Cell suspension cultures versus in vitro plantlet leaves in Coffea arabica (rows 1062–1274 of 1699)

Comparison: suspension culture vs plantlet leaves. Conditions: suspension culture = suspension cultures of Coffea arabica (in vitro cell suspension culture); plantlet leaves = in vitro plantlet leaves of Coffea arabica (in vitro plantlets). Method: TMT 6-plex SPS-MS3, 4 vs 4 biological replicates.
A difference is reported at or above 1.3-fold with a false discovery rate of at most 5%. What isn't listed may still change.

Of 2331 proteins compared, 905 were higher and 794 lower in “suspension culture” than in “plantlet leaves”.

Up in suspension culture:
gene_or_accession,protein,organism,fold,consistent_replicates
CDO98385,Elongation factor 1-alpha,,1.7x,4/4
CDO98800,Importin subunit alpha-1a,,1.7x,4/4
CDP11069,Guanosine nucleotide diphosphate dissociation inhibitor 1,,1.7x,4/4
CDP08884,Probable cinnamyl alcohol dehydrogenase 1,,1.7x,4/4
CDP00234,"Pyruvate dehydrogenase E1 component subunit alpha, mitochondrial",,1.7x,4/4
CDP09397,,,1.7x,4/4
CDP06090,"Tyrosine--tRNA ligase 1, cytoplasmic",,1.7x,4/4
CDP04189,Aspartic proteinase 36,,1.7x,4/4
CDP06726,,,1.7x,4/4
CDP15410,,,1.7x,4/4
CDP04953,60S ribosomal protein L13-2,,1.7x,4/4
CDP07012,Serine carboxypeptidase-like 51,,1.7x,4/4
ALAAT2,"Alanine aminotransferase 2, mitochondrial",Arabidopsis thaliana,1.7x,4/4
CDP00311,40S ribosomal protein S9-2,,1.7x,4/4
CDP08934,40S ribosomal protein S23,,1.7x,4/4
CDP11139,Probable 2-oxoglutarate-dependent dioxygenase AOP1,,1.7x,4/4
CDP16100,,,1.7x,4/4
CDO98381,Guanine nucleotide-binding protein subunit beta-like protein,,1.7x,4/4
CDO98639,Calmodulin,,1.7x,4/4
CDP14965,Anamorsin homolog,,1.7x,4/4
CDP08284,Elongation factor 2,,1.7x,4/4
CDP03199,,,1.7x,4/4
CDO99244,,,1.7x,4/4
CDO98847,Glyoxysomal fatty acid beta-oxidation multifunctional protein MFP-a,,1.7x,4/4
CDP00069,UDP-glucuronic acid decarboxylase 6,,1.7x,4/4
PAC1,Proteasome subunit alpha type-4,Spinacia oleracea,1.7x,4/4
CDP09995,Peroxisomal acyl-coenzyme A oxidase 1,,1.7x,4/4
CDP06010,EP1-like glycoprotein 2,,1.7x,4/4
CDP12110,,,1.7x,4/4
CDP10541,,,1.7x,4/4
CDP02971,,,1.7x,4/4
CDO97793,,,1.7x,4/4
CDO98675,"Pyruvate dehydrogenase E1 component subunit beta-2, mitochondrial",,1.7x,4/4
CDP04642,60S ribosomal protein L38,,1.7x,4/4
CDP04012,,,1.7x,4/4
CDP20502,60S ribosomal protein L32-1,,1.7x,4/4
CDP10625,Ubiquitin-conjugating enzyme E2 variant 1D,,1.7x,4/4
CDP06001,,,1.7x,4/4
CDO98567,E3 ubiquitin-protein ligase RING1,,1.7x,4/4
CDP09233,Ubiquitin-activating enzyme E1 1,,1.7x,4/4
CDP07235,,,1.7x,4/4
CDP03689,,,1.7x,4/4
CDP01406,,,1.7x,4/4
Q43299,Phosphoenolpyruvate carboxylase,Amaranthus hypochondriacus,1.7x,4/4
CDO96764,"Histidinol-phosphate aminotransferase, chloroplastic",,1.7x,4/4
CDP15007,,,1.7x,4/4
CDP20434,40S ribosomal protein S17,,1.7x,4/4
CDO99064,Probable prefoldin subunit 2,,1.7x,4/4
CDP05357,,,1.7x,4/4
CDO96947,,,1.7x,4/4
CDP03593,"Elongation factor Tu, mitochondrial",,1.7x,4/4
CDP10034,"ATP synthase subunit gamma, mitochondrial",,1.7x,4/4
CDP09071,Oxysterol-binding protein-related protein 3C,,1.7x,4/4
CDO98217,40S ribosomal protein SA,,1.7x,4/4
CDP19696,40S ribosomal protein S7,,1.7x,4/4
CDP08974,"Calcium-transporting ATPase 4, endoplasmic reticulum-type",,1.7x,4/4
CDP02123,,,1.7x,4/4
CDP05116,Plastidial pyruvate kinase 2,,1.7x,4/4
CDP12237,Probable inactive purple acid phosphatase 27,,1.7x,4/4
CDP03612,Probable aspartic proteinase GIP2,,1.7x,4/4
CDP16371,,,1.7x,4/4
CDP08007,,,1.7x,4/4
CDP14400,Succinate--CoA ligase,,1.7x,4/4
CDP05823,60S ribosomal protein L8,,1.7x,4/4
CDP10407,Embryo-specific protein ATS3A,,1.7x,4/4
CDO98407,L-Ala-D/L-amino acid epimerase,,1.6x,4/4
CDP00510,"6-phosphogluconate dehydrogenase, decarboxylating 2",,1.6x,4/4
CDP15869,26S proteasome non-ATPase regulatory subunit 2 homolog A,,1.6x,4/4
CDP17872,Probable cytosolic oligopeptidase A,,1.6x,4/4
CDP02212,,,1.6x,4/4
CDO99412,"Dihydroxy-acid dehydratase, chloroplastic",,1.6x,4/4
CDP01682,,,1.6x,4/4
CDO99946,DnaJ protein homolog,,1.6x,4/4
CDP16945,Dirigent protein 2,,1.6x,4/4
METE,5-methyltetrahydropteroyltriglutamate--homocysteine methyltransferase,Catharanthus roseus,1.6x,4/4
CDO98145,Phospholipase D alpha 1,,1.6x,4/4
CDP14176,"Protein FATTY ACID EXPORT 1, chloroplastic",,1.6x,4/4
CDP01880,26S proteasome non-ATPase regulatory subunit 4 homolog,,1.6x,4/4
P37829,Fructokinase,Solanum tuberosum,1.6x,4/4
CDP00291,"Alpha-amylase 3, chloroplastic",,1.6x,4/4
CDO99530,Eukaryotic translation initiation factor 3 subunit D,,1.6x,4/4
CDP11278,T-complex protein 1 subunit gamma,,1.6x,4/4
CDP09501,Vesicle-associated protein 1-2,,1.6x,4/4
CDP13255,Proteasome subunit beta type-7-B,,1.6x,4/4
CDP18186,Proteasome subunit alpha type-4,,1.6x,4/4
CDO99285,Eukaryotic translation initiation factor isoform 4E-2,,1.6x,4/4
CDP05129,,,1.6x,4/4
CDO97194,40S ribosomal protein S16,,1.6x,4/4
CDP13575,,,1.6x,4/4
CDP17126,,,1.6x,4/4
CDP00901,Tubulin-folding cofactor A,,1.6x,4/4
CDO97375,Dynamin-related protein 3A,,1.6x,4/4
CDP15566,T-complex protein 1 subunit beta,,1.6x,4/4
CDP10072,1-acyl-sn-glycerol-3-phosphate acyltransferase 2,,1.6x,4/4
O82013,17.3 kDa class II heat shock protein,Solanum peruvianum,1.6x,4/4
CDP00192,,,1.6x,4/4
CDP13940,Ribosome biogenesis protein NOP53,,1.6x,4/4
CDP07233,,,1.6x,4/4
CDP01161,,,1.6x,4/4
CDP12496,,,1.6x,4/4
CDP11543,,,1.6x,4/4
CDP18574,"Pyruvate kinase, cytosolic isozyme",,1.6x,4/4
CDP01639,Probable inactive receptor kinase RLK902,,1.6x,4/4
CDP07217,,,1.6x,4/4
CDP06656,"Diaminopimelate epimerase, chloroplastic",,1.6x,4/4
CDP12896,,,1.6x,4/4
CDO97885,"Dihydrolipoyllysine-residue acetyltransferase component 3 of pyruvate dehydrogenase complex, mitochondrial",,1.6x,4/4

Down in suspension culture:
gene_or_accession,protein,matched_species,fold,consistent_replicates
CDP17768,Glutathione S-transferase zeta class,,2.3x,4/4
CDP15176,Aspartic proteinase oryzasin-1,,2.3x,4/4
CDP15441,,,2.2x,4/4
CDO97545,Ankyrin repeat domain-containing protein 2B,,2.2x,4/4
CDP16699,,,2.2x,4/4
CDP03458,,,2.2x,4/4
CDP04404,,,2.2x,4/4
CDP15567,Serine/threonine-protein phosphatase BSL3,,2.2x,4/4
CDP08001,,,2.2x,4/4
CDP17069,,,2.2x,4/4
CDP19639,18.5 kDa class I heat shock protein,,2.2x,4/4
CDP01780,,,2.2x,4/4
CDP08858,(+)-neomenthol dehydrogenase,,2.2x,4/4
CDP21922,"3-isopropylmalate dehydrogenase, chloroplastic",,2.2x,4/4
CDP04491,Inositol monophosphatase 3,,2.2x,4/4
CDP00490,,,2.2x,4/4
CDP05293,,,2.1x,4/4
CDP08336,,,2.1x,4/4
CDP17063,"ATP-dependent Clp protease proteolytic subunit 5, chloroplastic",,2.1x,4/4
CDP12877,"Probable phosphoribosylformylglycinamidine synthase, chloroplastic/mitochondrial",,2.1x,4/4
CDO98551,Subtilisin-like protease SBT2.6,,2.1x,4/4
CDP20574,Protein REDOX 2,,2.1x,4/4
CDP07394,Tubulin beta-1 chain,,2.1x,4/4
CDP01668,Probable LRR receptor-like serine/threonine-protein kinase At1g56130,,2.1x,4/4
CDP18121,Alpha-galactosidase,,2.1x,4/4
CDP12606,Alpha-glucosidase,,2.1x,4/4
CDP06954,60S acidic ribosomal protein P2B,,2.1x,4/4
CDO97039,Universal stress protein A-like protein,,2.1x,4/4
CDP07300,,,2.1x,4/4
CDP05172,"Short-chain dehydrogenase TIC 32, chloroplastic",,2.1x,4/4
CDP04353,Caffeoylshikimate esterase,,2.1x,4/4
CDP05766,,,2.1x,4/4
CDP08237,,,2x,4/4
CDP09865,,,2x,4/4
CDP06924,,,2x,4/4
CDP05267,,,2x,4/4
CDP15034,"Nucleoside diphosphate kinase 2, chloroplastic",,2x,4/4
CDP01115,,,2x,4/4
CDP20926,,,2x,4/4
CDP18650,Calcium-dependent protein kinase 32,,2x,4/4
CDO99642,Vesicle-associated protein 4-2,,2x,4/4
CDO97702,"Transketolase, chloroplastic",,2x,4/4
CDP02722,"ATP-dependent Clp protease proteolytic subunit 3, chloroplastic",,2x,4/4
CDP09869,,,2x,4/4
CDP08970,Chitinase 2,,2x,4/4
CDP01147,Uncharacterized oxidoreductase At4g09670,,2x,4/4
CDP09055,"Outer envelope pore protein 16, chloroplastic",,2x,4/4
CDP16938,Inosine-5'-monophosphate dehydrogenase,,2x,4/4
CDP12166,UDP-glucose 4-epimerase GEPI48,,1.9x,4/4
CDP03962,,,1.9x,4/4
CDP17361,Uncharacterized protein At5g01610,,1.9x,4/4
CDP02582,Peroxidase 73,,1.9x,4/4
CDP14114,Villin-4,,1.9x,4/4
CDP07111,Aquaporin PIP2-2,,1.9x,4/4
CDP00808,Protein ARABIDILLO 1,,1.9x,4/4
CDP11254,Adenylylsulfatase HINT1,,1.9x,4/4
CDP04145,V-type proton ATPase subunit H,,1.9x,4/4
CDO97994,"RuBisCO large subunit-binding protein subunit beta, chloroplastic",,1.9x,4/4
CDP15943,Phospholipase A1-II 3,,1.9x,4/4
CDP03928,"NADPH-dependent alkenal/one oxidoreductase, chloroplastic",,1.9x,4/4
CDO97205,Uncharacterized protein At4g06744,,1.9x,4/4
CDP02191,,,1.9x,4/4
CDO97756,"Glutamyl-tRNA reductase-binding protein, chloroplastic",,1.9x,4/4
CDP01356,,,1.9x,4/4
CDP01438,PLAT domain-containing protein 1,,1.9x,4/4
CDP07305,Alcohol dehydrogenase-like 7,,1.9x,4/4
CDO98788,Beta-D-xylosidase 1,,1.9x,4/4
CDP09978,,,1.9x,4/4
CDP06849,Beta-xylosidase/alpha-L-arabinofuranosidase 2,,1.9x,4/4
CDP10906,"Long chain acyl-CoA synthetase 7, peroxisomal",,1.9x,4/4
CDO98309,,,1.8x,4/4
CDP00492,"Heat shock protein 90-5, chloroplastic",,1.8x,4/4
AOX2,"Ubiquinol oxidase 2, mitochondrial",Arabidopsis thaliana,1.8x,4/4
CDP02823,"Outer envelope pore protein 24A, chloroplastic",,1.8x,4/4
CDP02303,"Chaperone protein ClpB3, chloroplastic",,1.8x,4/4
CDO98142,Embryo-specific protein ATS3A,,1.8x,4/4
CDO97342,,,1.8x,4/4
CDP03694,,,1.8x,4/4
CDO96922,L-ascorbate peroxidase 3,,1.8x,4/4
CDP16739,Alpha-mannosidase At3g26720,,1.8x,4/4
UPTG,Probable UDP-arabinopyranose mutase 1,Zea mays,1.8x,4/4
CDP18044,Stress-related protein,,1.8x,4/4
CDP06876,Bifunctional nitrilase/nitrile hydratase NIT4A,,1.8x,4/4
CDP17099,Probable polygalacturonase,,1.8x,4/4
CDP17754,,,1.8x,4/4
CDP15269,Pectinesterase 3,,1.8x,4/4
CDP09177,Pleckstrin homology domain-containing protein 1,,1.8x,4/4
CDP14199,,,1.8x,4/4
CDP05292,,,1.8x,4/4
CDO99583,Proline iminopeptidase,,1.8x,4/4
CDP09097,"Protein TOC75-3, chloroplastic",,1.8x,4/4
CDP20651,V-type proton ATPase subunit a3,,1.8x,4/4
CDP04069,"Protein TIC110, chloroplastic",,1.7x,4/4
CDO99963,,,1.7x,4/4
CDP12590,Berberine bridge enzyme-like 21,,1.7x,4/4
CDP07142,Probable acyl-CoA dehydrogenase IBR3,,1.7x,4/4
CDP02004,,,1.7x,4/4
CDP07760,"Thylakoid lumenal 19 kDa protein, chloroplastic",,1.7x,4/4
CDP06751,Adenosine kinase 2,,1.7x,4/4
CDP04908,"Protein BOLA4, chloroplastic/mitochondrial",,1.7x,4/4
CDP12922,"Protein ACTIVITY OF BC1 COMPLEX KINASE 8, chloroplastic",,1.7x,4/4
CDP20990,,,1.7x,4/4
CDP05076,Glutamate synthase,,1.7x,4/4
CDP00214,,,1.7x,4/4
CDO96746,Hexose carrier protein HEX6,,1.7x,4/4
CDP19662,Adenylylsulfatase HINT1,,1.7x,4/4